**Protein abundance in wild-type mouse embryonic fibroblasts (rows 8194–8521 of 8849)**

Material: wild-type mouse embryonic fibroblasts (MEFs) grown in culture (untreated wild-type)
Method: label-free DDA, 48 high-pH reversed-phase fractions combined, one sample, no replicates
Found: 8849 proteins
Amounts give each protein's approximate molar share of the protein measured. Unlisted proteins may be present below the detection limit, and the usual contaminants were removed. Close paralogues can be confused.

8194. Dpysl4 [O35098] | 0.56 ppm
8195. Znf106 [O88466] | 0.56 ppm
8196. Chd7 [A2AJK6] | 0.56 ppm
8197. Acacb [E9Q4Z2] | 0.56 ppm
8198. Ctf1 [Q60753] | 0.56 ppm
8199. Rnf169 [E9Q7F2] | 0.56 ppm
8200. Brinp1 [Q920P3] | 0.56 ppm
8201. Tinf2 [Q9QXG9] | 0.56 ppm
8202. Tnip2 [Q99JG7] | 0.55 ppm
8203. Cdt1 [Q8R4E9] | 0.55 ppm
8204. Zbtb14 [Q08376] | 0.55 ppm
8205. Zcchc7 [B1AX39] | 0.55 ppm
8206. Plekha7 [Q3UIL6] | 0.55 ppm
8207. Pknox2 [Q8BG99] | 0.55 ppm
8208. Crispld2 [Q8BZQ2] | 0.55 ppm
8209. Blm [O88700] | 0.55 ppm
8210. Cdyl2 [Q9D5D8] | 0.55 ppm
8211. Gpbp1 [Q6NXH3] | 0.55 ppm
8212. Efhd1 [Q9D4J1] | 0.55 ppm
8213. Scube2 [Q9JJS0] | 0.55 ppm
8214. Dok3 [Q9QZK7] | 0.55 ppm
8215. Shc2 [Q8BMC3] | 0.55 ppm
8216. Col14a1 [Q80X19] | 0.54 ppm
8217. Plpp6 [Q9D4F2] | 0.54 ppm
8218. Mettl25 [Q6NXH8] | 0.54 ppm
8219. Cep290 [Q6A078] | 0.54 ppm
8220. Armc5 [Q5EBP3] | 0.54 ppm
8221. Cenpp [Q9CZ92] | 0.54 ppm
8222. Hbp1 [Q8R316] | 0.54 ppm
8223. Shq1 [Q7TMX5] | 0.54 ppm
8224. Nod1 [Q8BHB0] | 0.54 ppm
8225. Nek1 [P51954] | 0.54 ppm
8226. Sema3b [Q62177] | 0.54 ppm
8227. Sos2 [Q02384] | 0.53 ppm
8228. Adamts2 [Q8C9W3] | 0.53 ppm
8229. Mtus1 [Q5HZI1] | 0.53 ppm
8230. Chl1 [P70232] | 0.53 ppm
8231. Tnfrsf11b [O08712] | 0.53 ppm
8232. Depdc1b [Q8BH88] | 0.53 ppm
8233. Lingo1 [Q9D1T0] | 0.53 ppm
8234. Pbx3 [O35317] | 0.53 ppm
8235. Znf521 [Q6KAS7] | 0.53 ppm
8236. Bche [Q03311] | 0.53 ppm
8237. Gtpbp8 [Q9CY28] | 0.53 ppm
8238. Uqcc3 [Q8K2T4] | 0.53 ppm
8239. Hook1 [Q8BIL5] | 0.52 ppm
8240. Btg3 [P50615] | 0.52 ppm
8241. Serping1 [P97290] | 0.52 ppm
8242. Fbxo5 [Q7TSG3] | 0.52 ppm
8243. Lhx9/Lhx2 [Q9WUH2] | 0.52 ppm
8244. Zfhx4 [Q9JJN2] | 0.52 ppm
8245. Ippk [Q6P1C1] | 0.52 ppm
8246. Asxl2 [Q8BZ32] | 0.51 ppm
8247. Ces1d [Q8VCT4] | 0.51 ppm
8248. Fosb [P13346] | 0.51 ppm
8249. Kank4 [Q6P9J5] | 0.51 ppm
8250. Zc3h12c [Q5DTV4] | 0.51 ppm
8251. Zfp30/Zfp14 [Q60585] | 0.51 ppm
8252. Med13l [Q6JPI3] | 0.51 ppm
8253. Wnk2 [Q3UH66] | 0.51 ppm
8254. Elk3 [P41971] | 0.51 ppm
8255. Abca9 [Q8K449] | 0.51 ppm
8256. Mtss1 [Q8R1S4] | 0.51 ppm
8257. Gpat3 [Q8C0N2] | 0.51 ppm
8258. Sort1 [Q6PHU5] | 0.5 ppm
8259. Nav1 [Q8CH77] | 0.5 ppm
8260. Peli1 [Q8C669] | 0.5 ppm
8261. Cdk19 [Q8BWD8] | 0.5 ppm
8262. Dennd4b [Q3U1Y4] | 0.5 ppm
8263. Mmp12 [P34960] | 0.5 ppm
8264. Ncoa6 [Q9JL19] | 0.5 ppm
8265. Dusp11 [Q6NXK5] | 0.5 ppm
8266. Sema4c [Q64151] | 0.5 ppm
8267. Adck2 [Q6NSR3] | 0.5 ppm
8268. Chpt1 [Q8C025] | 0.5 ppm
8269. Pctp [P53808] | 0.5 ppm
8270. Klf12 [O35738] | 0.49 ppm
8271. Gtf2ird1 [Q9JI57] | 0.49 ppm
8272. Shb [Q6PD21] | 0.49 ppm
8273. Slc35f5 [Q8R314] | 0.49 ppm
8274. Fbxo33 [Q8VE08] | 0.49 ppm
8275. Pkhd1l1 [Q80ZA4] | 0.49 ppm
8276. Tenm3 [Q9WTS6] | 0.49 ppm
8277. Zdhhc15 [Q8BGJ0] | 0.49 ppm
8278. Rtel1 [Q0VGM9] | 0.49 ppm
8279. E2f1 [Q61501] | 0.49 ppm
8280. Pah [P16331] | 0.49 ppm
8281. Ccdc138 [Q0VF22] | 0.49 ppm
8282. Hjurp [Q6PG16] | 0.49 ppm
8283. Gas8 [Q60779] | 0.48 ppm
8284. Med26 [Q7TN02] | 0.48 ppm
8285. Ralgapa2 [A3KGS3] | 0.48 ppm
8286. Leng9 [Q8BTN6] | 0.48 ppm
8287. Met [P16056] | 0.48 ppm
8288. Xaf1 [Q5NBU8] | 0.48 ppm
8289. Zfp3 [Q8BLB0] | 0.48 ppm
8290. Ccne2 [Q9Z238] | 0.48 ppm
8291. Nckap5l [Q6GQX2] | 0.48 ppm
8292. Efr3b [Q6ZQ18] | 0.48 ppm
8293. Ccdc18 [Q640L5] | 0.48 ppm
8294. Zranb1 [Q7M760] | 0.48 ppm
8295. Bbs2 [Q9CWF6] | 0.48 ppm
8296. Pwwp2a [Q69Z61] | 0.48 ppm
8297. Ski [Q60698] | 0.48 ppm
8298. Cep89 [Q9CZX2] | 0.48 ppm
8299. Casd1 [Q7TN73] | 0.48 ppm
8300. Ism1 [A2ATD1] | 0.48 ppm
8301. Fgd6 [Q69ZL1] | 0.48 ppm
8302. Bbs7 [Q8K2G4] | 0.47 ppm
8303. Bbs5 [Q9CZQ9] | 0.47 ppm
8304. Ifnar1 [P33896] | 0.47 ppm
8305. Slc15a3 [Q8BPX9] | 0.47 ppm
8306. Acot1 [O55137] | 0.47 ppm
8307. Adhfe1 [Q8R0N6] | 0.47 ppm
8308. Serac1 [Q3U213] | 0.47 ppm
8309. Plxna2 [P70207] | 0.47 ppm
8310. Ankrd13d [Q6PD24] | 0.47 ppm
8311. Flt1 [P35969] | 0.47 ppm
8312. Nt5e [Q61503] | 0.47 ppm
8313. Tfdp2 [Q64163] | 0.47 ppm
8314. Eda [O54693] | 0.46 ppm
8315. Thumpd2 [Q9CZB3] | 0.46 ppm
8316. Abca13 [Q5SSE9] | 0.46 ppm
8317. Rnf216 [P58283] | 0.46 ppm
8318. Nin [Q61043] | 0.46 ppm
8319. Creb3l1 [Q9Z125] | 0.46 ppm
8320. Rlim [Q9WTV7] | 0.46 ppm
8321. Fry [E9Q8I9] | 0.46 ppm
8322. Kiaa0513 [Q8R0A7] | 0.46 ppm
8323. Tpgs1 [Q99MS8] | 0.46 ppm
8324. Zrsr2-ps1 [Q64707] | 0.46 ppm
8325. Zcchc14 [Q8VIG0] | 0.46 ppm
8326. Msl3 [Q9WVG9] | 0.45 ppm
8327. Fbxo46 [Q8BG80] | 0.45 ppm
8328. Des [P31001] | 0.45 ppm
8329. Ret [P35546] | 0.45 ppm
8330. Slitrk5 [Q810B7] | 0.45 ppm
8331. Maml1 [Q6T264] | 0.45 ppm
8332. Gria3 [Q9Z2W9] | 0.45 ppm
8333. Dcun1d4 [Q8CCA0] | 0.45 ppm
8334. Rtn4r [Q99PI8] | 0.45 ppm
8335. Jam2 [Q9JI59] | 0.45 ppm
8336. Cep78 [Q6IRU7] | 0.45 ppm
8337. Lama2 [Q60675] | 0.45 ppm
8338. Tiam2 [Q6ZPF3] | 0.44 ppm
8339. Kdm8 [Q9CXT6] | 0.44 ppm
8340. Cd86 [P42082] | 0.44 ppm
8341. Rfwd3 [Q8CIK8] | 0.44 ppm
8342. Adamts20 [P59511] | 0.44 ppm
8343. Tcf19 [Q99KJ5] | 0.44 ppm
8344. Gdap1l1 [Q8VE33] | 0.44 ppm
8345. Arid3a [Q62431] | 0.44 ppm
8346. Bcl9 [Q9D219] | 0.44 ppm
8347. Adamts12 [Q811B3] | 0.44 ppm
8348. Cfp [P11680] | 0.44 ppm
8349. Cyb5d2 [Q5SSH8] | 0.44 ppm
8350. Spata6 [Q3U6K5] | 0.44 ppm
8351. Tanc2 [A2A690] | 0.43 ppm
8352. Phtf1 [Q9QZ09] | 0.43 ppm
8353. Gprin3 [Q8BWS5] | 0.43 ppm
8354. Gpbp1l1 [Q6NZP2] | 0.43 ppm
8355. Ercc6l2 [Q9JIM3] | 0.43 ppm
8356. Ptpn13 [Q64512] | 0.43 ppm
8357. Sh3bp2 [Q06649] | 0.43 ppm
8358. Fbxo17 [Q9QZM8] | 0.43 ppm
8359. Capn15 [Q9JLG8] | 0.43 ppm
8360. Tube1 [Q9D6T1] | 0.43 ppm
8361. Plxnd1 [Q3UH93] | 0.43 ppm
8362. Ebf1 [Q07802] | 0.43 ppm
8363. Rab11fip3 [Q8CHD8] | 0.43 ppm
8364. Mmachc [Q9CZD0] | 0.43 ppm
8365. Wnt16 [Q9QYS1] | 0.42 ppm
8366. Cep152 [A2AUM9] | 0.42 ppm
8367. Phrf1 [A6H619] | 0.42 ppm
8368. Acaa1b [Q8VCH0] | 0.42 ppm
8369. Zbtb9 [Q8CDC7] | 0.42 ppm
8370. Large2 [Q5XPT3] | 0.42 ppm
8371. Mfhas1 [Q3V1N1] | 0.42 ppm
8372. Arv1 [Q9D0U9] | 0.42 ppm
8373. Cyp26b1 [Q811W2] | 0.42 ppm
8374. Zfp37 [P17141] | 0.42 ppm
8375. Tbc1d31 [Q6NXY1] | 0.42 ppm
8376. Npdc1 [Q64322] | 0.42 ppm
8377. Npat [Q8BMA5] | 0.42 ppm
8378. Ankrd26 [Q811D2] | 0.42 ppm
8379. Card9 [A2AIV8] | 0.42 ppm
8380. Trim46 [Q7TNM2] | 0.42 ppm
8381. Rgs16 [P97428] | 0.42 ppm
8382. Gldc [Q91W43] | 0.41 ppm
8383. Mettl17 [Q3U2U7] | 0.41 ppm
8384. Cep70 [Q6IQY5] | 0.41 ppm
8385. Nfatc2 [Q60591] | 0.41 ppm
8386. Kat2b [Q9JHD1] | 0.41 ppm
8387. Spa17 [Q62252] | 0.41 ppm
8388. Ripor2 [Q80U16] | 0.41 ppm
8389. Ibtk [Q6ZPR6] | 0.41 ppm
8390. Atg16l2 [Q6KAU8] | 0.41 ppm
8391. Bicd1 [Q8BR07] | 0.41 ppm
8392. Itpripl1 [A2ASA8] | 0.41 ppm
8393. Zcchc4 [Q8BKW4] | 0.41 ppm
8394. Cdk20 [Q9JHU3] | 0.41 ppm
8395. Znf652 [Q5DU09] | 0.41 ppm
8396. Mynn [Q99MD8] | 0.41 ppm
8397. Ttn [A2ASS6] | 0.41 ppm
8398. Cchcr1 [Q8K2I2] | 0.41 ppm
8399. Spata13 [Q5DU57] | 0.41 ppm
8400. Chfr [Q810L3] | 0.4 ppm
8401. Togaram1 [Q6A070] | 0.4 ppm
8402. Aggf1 [Q7TN31] | 0.4 ppm
8403. Cfap221 [A9Q751] | 0.4 ppm
8404. Sclt1 [G5E861] | 0.4 ppm
8405. Nrxn1 [Q9CS84] | 0.4 ppm
8406. Sfrp4 [Q9Z1N6] | 0.4 ppm
8407. Milr1 [Q3TB92] | 0.4 ppm
8408. Sirt7 [Q8BKJ9] | 0.4 ppm
8409. Mast3 [Q3U214] | 0.4 ppm
8410. Rnf168 [Q80XJ2] | 0.4 ppm
8411. Brwd1 [Q921C3] | 0.4 ppm
8412. Knl1 [Q66JQ7] | 0.4 ppm
8413. Mllt10 [O54826] | 0.4 ppm
8414. Klhl24 [Q8BRG6] | 0.4 ppm
8415. Ttc14 [Q9CSP9] | 0.4 ppm
8416. Q9D2X8 (Uncharacterized protein C8orf76 homolog) | 0.4 ppm
8417. Tent4a [Q6PB75] | 0.39 ppm
8418. Tdrkh [Q80VL1] | 0.39 ppm
8419. Slc41a1 [Q8BJA2] | 0.39 ppm
8420. Taf1b [P97358] | 0.39 ppm
8421. Nup210 [Q9QY81] | 0.39 ppm
8422. Pot1 [Q91WC1] | 0.39 ppm
8423. Hps1 [O08983] | 0.39 ppm
8424. Tmcc2 [Q80W04] | 0.39 ppm
8425. Ehhadh [Q9DBM2] | 0.39 ppm
8426. Tnrc18 [Q80WC3] | 0.39 ppm
8427. Syngr3 [Q8R191] | 0.38 ppm
8428. Gse1 [Q3U3C9] | 0.38 ppm
8429. Atp8b1 [Q148W0] | 0.38 ppm
8430. Ice1 [E9Q286] | 0.38 ppm
8431. Nfe2l1 [Q61985] | 0.38 ppm
8432. Usp45 [Q8K387] | 0.38 ppm
8433. Slc7a2 [P18581] | 0.38 ppm
8434. Cntrob [Q8CB62] | 0.38 ppm
8435. Pias3 [O54714] | 0.38 ppm
8436. Hdac10 [Q6P3E7] | 0.38 ppm
8437. Foxs1 [Q61574] | 0.38 ppm
8438. Znf335 [A2A5K6] | 0.38 ppm
8439. Ncoa3 [O09000] | 0.38 ppm
8440. Fem1aa/Fem1al [Q9Z2G1] | 0.38 ppm
8441. Fbxl17 [Q9QZN1] | 0.38 ppm
8442. Nacad [Q5SWP3] | 0.37 ppm
8443. Ralgps2 [Q9ERD6] | 0.37 ppm
8444. Dyrk1b [Q9Z188] | 0.37 ppm
8445. Mief2 [Q5NCS9] | 0.37 ppm
8446. Schip1 [Q3TI53] | 0.37 ppm
8447. Adamts13 [Q769J6] | 0.37 ppm
8448. Taf1a [P97357] | 0.37 ppm
8449. Itih5 [Q8BJD1] | 0.37 ppm
8450. Zbtb33 [Q8BN78] | 0.37 ppm
8451. Adgra3 [Q7TT36] | 0.37 ppm
8452. Setx [A2AKX3] | 0.36 ppm
8453. Pms2 [P54279] | 0.36 ppm
8454. Ap3b2 [Q9JME5] | 0.36 ppm
8455. Hecw2 [Q6I6G8] | 0.36 ppm
8456. Eeig2 [Q8BQS4] | 0.35 ppm
8457. Phf23 [Q8BSN5] | 0.35 ppm
8458. Meox2/Meox1 [P32443] | 0.35 ppm
8459. Rnf19a [P50636] | 0.35 ppm
8460. Tmem131l [Q3U3D7] | 0.35 ppm
8461. Bltp1 [A2AAE1] | 0.35 ppm
8462. Mknk2 [Q8CDB0] | 0.35 ppm
8463. Suv39h2 [Q9EQQ0] | 0.35 ppm
8464. Mapk12 [O08911] | 0.35 ppm
8465. Rasgrp2 [Q9QUG9] | 0.35 ppm
8466. Fancl [Q9CR14] | 0.35 ppm
8467. Zbtb17 [Q60821] | 0.35 ppm
8468. Ncam2 [O35136] | 0.35 ppm
8469. Tnik [P83510] | 0.34 ppm
8470. Tmem184c [Q3TPR7] | 0.34 ppm
8471. Cep162 [Q6ZQ06] | 0.34 ppm
8472. Brip1 [Q5SXJ3] | 0.34 ppm
8473. Rnf145 [Q5SWK7] | 0.34 ppm
8474. Sanbr [Q68FF0] | 0.34 ppm
8475. Gpatch2l [Q6PE65] | 0.34 ppm
8476. Fam117a [Q7TNF9] | 0.34 ppm
8477. H2-T23 [P06339] | 0.33 ppm
8478. Prkcz [Q02956] | 0.33 ppm
8479. Elovl6 [Q920L5] | 0.33 ppm
8480. Apex2 [Q68G58] | 0.33 ppm
8481. Pdk4 [O70571] | 0.33 ppm
8482. Mmp9 [P41245] | 0.33 ppm
8483. Sorl1 [O88307] | 0.33 ppm
8484. Eif2ak1 [Q9Z2R9] | 0.33 ppm
8485. Cbarp [Q66L44] | 0.33 ppm
8486. Cacna2d3 [Q9Z1L5] | 0.33 ppm
8487. Medag [Q14BA6] | 0.32 ppm
8488. Fastkd1 [Q6DI86] | 0.32 ppm
8489. Pard3b [Q9CSB4] | 0.32 ppm
8490. Cpa4 [Q6P8K8] | 0.32 ppm
8491. Brsk1 [Q5RJI5] | 0.32 ppm
8492. Tcf4 [Q60722] | 0.32 ppm
8493. Dsel [Q0VBN2] | 0.31 ppm
8494. Galnt12 [Q8BGT9] | 0.31 ppm
8495. Atp8a1 [P70704] | 0.31 ppm
8496. Syt11 [Q9R0N3] | 0.31 ppm
8497. Il11ra1/Il11ra2 [Q64385] | 0.31 ppm
8498. Fancd2 [Q80V62] | 0.31 ppm
8499. Cntnap1 [O54991] | 0.31 ppm
8500. Sdsl [Q8R238] | 0.31 ppm
8501. Etv3 [Q8R4Z4] | 0.31 ppm
8502. Arhgap30 [Q640N3] | 0.31 ppm
8503. Vps13b [Q80TY5] | 0.31 ppm
8504. Rnf6 [Q9DBU5] | 0.31 ppm
8505. Ogg1 [O08760] | 0.3 ppm
8506. Avpi1 [Q9D7H4] | 0.3 ppm
8507. Aox1 [O54754] | 0.3 ppm
8508. Cttnbp2 [B9EJA2] | 0.3 ppm
8509. Faxc [Q3UMF9] | 0.3 ppm
8510. Ccdc136 [Q3TVA9] | 0.3 ppm
8511. Dok2 [O70469] | 0.3 ppm
8512. Senp5 [Q6NXL6] | 0.3 ppm
8513. Phf12 [Q5SPL2] | 0.3 ppm
8514. Usp42 [B2RQC2] | 0.3 ppm
8515. Mpo [P11247] | 0.3 ppm
8516. Kiaa1328 [Q6NZK5] | 0.3 ppm
8517. Odc1 [P00860] | 0.29 ppm
8518. Pim1 [P06803] | 0.29 ppm
8519. Abcb1a [P21447] | 0.29 ppm
8520. Entpd7 [Q3TCT4] | 0.29 ppm
8521. Zfp292 [Q9Z2U2] | 0.29 ppm